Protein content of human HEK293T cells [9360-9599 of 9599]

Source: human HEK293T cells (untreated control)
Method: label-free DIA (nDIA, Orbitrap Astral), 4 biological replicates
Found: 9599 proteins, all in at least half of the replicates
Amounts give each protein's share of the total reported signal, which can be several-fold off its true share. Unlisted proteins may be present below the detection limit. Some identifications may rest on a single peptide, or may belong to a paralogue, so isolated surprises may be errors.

Rank	Gene	Share (ppm)	Found in
9360	PYURF	1	4/4
9361	TMEM53	1	4/4
9362	TMEM184B	1	2/4
9363	NRN1	1	4/4
9364	SAGE1	1	4/4
9365	NDFIP2	1	4/4
9366	FRS3	1	3/4
9367	SFI1	1	4/4
9368	BMP1	1	4/4
9369	SOBP	1	2/4
9370	ZRSR2	1	4/4
9371	TRMT10B	1	4/4
9372	CASKIN1	1	4/4
9373	CDC14A	1	3/4
9374	TRIM62	1	4/4
9375	ODC1	1	4/4
9376	C1orf74	1	4/4
9377	FAM200A	1	4/4
9378	ZNF77	1	4/4
9379	ZNF395	1	3/4
9380	ENOX2	0.99	4/4
9381	ZNF85	0.99	4/4
9382	ROBO2	0.99	4/4
9383	CEP70	0.98	3/4
9384	KLHL24	0.98	4/4
9385	GAREM1	0.97	4/4
9386	FOXC2	0.97	2/4
9387	SERPINF1	0.97	4/4
9388	NXPE3	0.97	4/4
9389	ZNF367	0.96	4/4
9390	FMO4	0.96	4/4
9391	ZNF302	0.96	4/4
9392	GLS2	0.95	4/4
9393	REEP1	0.95	4/4
9394	ARHGAP42	0.95	4/4
9395	FOXD1	0.95	4/4
9396	SLC26A11	0.95	4/4
9397	SPATA13	0.95	4/4
9398	ALPK1	0.95	4/4
9399	LCA5	0.94	4/4
9400	MTHFD2L	0.94	4/4
9401	TTC41P	0.94	3/4
9402	MPND	0.94	4/4
9403	PRIMPOL	0.94	4/4
9404	TSPAN33	0.93	4/4
9405	ATP2A3	0.93	3/4
9406	ZSWIM9	0.91	4/4
9407	C1orf21	0.91	4/4
9408	FBXO44	0.91	4/4
9409	CDK20	0.91	4/4
9410	USP45	0.9	4/4
9411	ANKRD9	0.9	4/4
9412	ILDR2	0.9	4/4
9413	ZNF337	0.9	4/4
9414	ZNF597	0.9	4/4
9415	IFI44L	0.89	4/4
9416	BMPR1A	0.89	4/4
9417	ZNF852	0.89	4/4
9418	KCTD7	0.89	4/4
9419	GTF3A	0.88	4/4
9420	SKIL	0.88	4/4
9421	ZNF343	0.88	4/4
9422	ZSCAN5A	0.88	3/4
9423	B4GALT2	0.87	4/4
9424	USP12	0.87	4/4
9425	SLX1A	0.86	4/4
9426	SPIRE2	0.86	4/4
9427	HELQ	0.85	4/4
9428	INO80D	0.85	4/4
9429	BPIFB1	0.85	4/4
9430	ADCK5	0.84	4/4
9431	PKIA	0.84	4/4
9432	CRY1	0.84	4/4
9433	CREB3L1	0.82	2/4
9434	ENTPD4	0.82	4/4
9435	ATG4D	0.82	4/4
9436	ZNF483	0.81	4/4
9437	ZYG11A	0.81	4/4
9438	SCML1	0.81	4/4
9439	CLVS2	0.8	4/4
9440	DCLK2	0.8	4/4
9441	RWDD2A	0.8	4/4
9442	ZNF628	0.8	4/4
9443	BATF3	0.8	4/4
9444	HINFP	0.79	4/4
9445	COL4A1	0.79	3/4
9446	ZMAT3	0.78	4/4
9447	NKD2	0.78	4/4
9448	UNC50	0.78	3/4
9449	ZNF555	0.77	4/4
9450	RXFP1	0.77	4/4
9451	MAPK11	0.77	4/4
9452	ZNF28	0.76	4/4
9453	NLK	0.76	4/4
9454	VWA1	0.75	4/4
9455	ZNF45	0.74	4/4
9456	ZNF391	0.73	4/4
9457	BCL2	0.73	4/4
9458	ZNF276	0.72	4/4
9459	CREBZF	0.72	4/4
9460	FAM53B	0.72	4/4
9461	NPTXR	0.72	4/4
9462	IDNK	0.72	3/4
9463	ATP23	0.71	4/4
9464	MIEF2	0.69	4/4
9465	CDON	0.69	4/4
9466	ZNF709	0.68	3/4
9467	GTDC1	0.68	4/4
9468	ICOSLG	0.68	4/4
9469	PCDH10	0.68	4/4
9470	ADCY5	0.68	4/4
9471	KRBOX4	0.68	4/4
9472	REPS2	0.67	4/4
9473	SATB1	0.67	2/4
9474	FGGY	0.66	3/4
9475	USP35	0.66	4/4
9476	ZBTB49	0.66	4/4
9477	MAFK	0.66	4/4
9478	N4BP3	0.66	3/4
9479	FBF1	0.65	4/4
9480	LRRC8B	0.65	4/4
9481	SLC22A23	0.65	3/4
9482	GALNT10	0.63	2/4
9483	PPM1J	0.63	4/4
9484	ZFTA	0.63	4/4
9485	SHLD2	0.63	3/4
9486	C1QTNF3	0.62	2/4
9487	SMO	0.62	4/4
9488	ZNF484	0.62	4/4
9489	ZNF680	0.62	4/4
9490	TRIM58	0.62	4/4
9491	ZFPM2	0.61	4/4
9492	CCNF	0.61	3/4
9493	SLC25A39	0.6	4/4
9494	HAPSTR1	0.6	4/4
9495	RHBDD1	0.6	4/4
9496	DNAAF9	0.59	4/4
9497	TMEM14B	0.59	3/4
9498	NPAS1	0.59	4/4
9499	FOXD3	0.59	4/4
9500	DNAAF4	0.59	4/4
9501	ELOF1	0.58	4/4
9502	OTX1	0.58	4/4
9503	ZC3H6	0.57	4/4
9504	PRPS1L1	0.57	2/4
9505	ZSWIM6	0.56	4/4
9506	MSX1	0.56	3/4
9507	TBX18	0.54	3/4
9508	HILPDA	0.53	3/4
9509	ZNF839	0.52	4/4
9510	ZNF423	0.52	4/4
9511	SLC25A42	0.5	4/4
9512	PRRT4	0.5	4/4
9513	TBC1D19	0.49	4/4
9514	TIGD1	0.48	3/4
9515	ZNF205	0.48	3/4
9516	DOC2B	0.47	4/4
9517	AKAP3	0.47	4/4
9518	KLHL17	0.47	4/4
9519	C1orf167	0.47	4/4
9520	KLHL29	0.46	3/4
9521	DDN	0.46	3/4
9522	NPTX1	0.46	3/4
9523	EFCAB11	0.46	4/4
9524	ZNF124	0.45	3/4
9525	CCSAP	0.44	4/4
9526	ZNF235	0.43	4/4
9527	ZNF213	0.43	4/4
9528	FBXO31	0.43	4/4
9529	PKDREJ	0.43	2/4
9530	TTLL5	0.42	4/4
9531	ZNF341	0.42	4/4
9532	ZNF260	0.42	4/4
9533	SYT14	0.42	3/4
9534	ZFAT	0.42	4/4
9535	ZNF180	0.42	2/4
9536	ZXDB	0.42	4/4
9537	ZNF197	0.42	4/4
9538	MAP3K15	0.41	4/4
9539	HLA-F	0.41	4/4
9540	FBXW7	0.41	4/4
9541	USPL1	0.41	4/4
9542	E2F7	0.4	4/4
9543	TBX20	0.39	4/4
9544	GINM1	0.39	4/4
9545	PRDM4	0.39	3/4
9546	CITED2	0.39	4/4
9547	ZNF410	0.39	3/4
9548	KLF9	0.39	4/4
9549	ZBTB37	0.38	4/4
9550	LYRM1	0.37	3/4
9551	MYO3A	0.36	3/4
9552	TMTC4	0.36	4/4
9553	ZSCAN20	0.35	4/4
9554	SPSB3	0.35	4/4
9555	HPS1	0.35	3/4
9556	STK16	0.34	4/4
9557	PLAAT3	0.34	2/4
9558	ARHGEF3	0.32	3/4
9559	CBARP	0.31	4/4
9560	LZTS3	0.31	3/4
9561	SYT7	0.3	3/4
9562	MYCN	0.29	4/4
9563	TRAM1L1	0.29	3/4
9564	ZNF490	0.29	3/4
9565	MPPED2	0.29	3/4
9566	SLC45A4	0.27	3/4
9567	ARAP2	0.27	4/4
9568	FOXD2	0.27	4/4
9569	DAGLA	0.26	3/4
9570	TSPAN4	0.26	4/4
9571	TRIM68	0.25	4/4
9572	NAP1L2	0.24	4/4
9573	UBXN11	0.23	3/4
9574	ZNF274	0.23	4/4
9575	EVA1C	0.22	3/4
9576	ZNF436	0.22	4/4
9577	NEIL1	0.21	4/4
9578	BACH2	0.21	2/4
9579	HMGN3	0.19	4/4
9580	TIMP4	0.19	3/4
9581	RAPGEF5	0.19	4/4
9582	KMT2E	0.17	3/4
9583	TNKS2	0.16	2/4
9584	LRP1B	0.16	3/4
9585	TFCP2L1	0.15	3/4
9586	AZIN1	0.13	3/4
9587	TEKT4	0.13	2/4
9588	THAP10	0.13	3/4
9589	NETO2	0.12	3/4
9590	SLC39A9	0.12	3/4
9591	EDEM1	0.11	3/4
9592	CAMTA2	0.1	3/4
9593	ANKDD1A	0.095	3/4
9594	ZFP14	0.095	3/4
9595	ZNF76	0.075	2/4
9596	TRIM7	0.075	3/4
9597	SPINK5	0.045	2/4
9598	LRRC34	0.026	3/4
9599	FAM156A	0.0059	3/4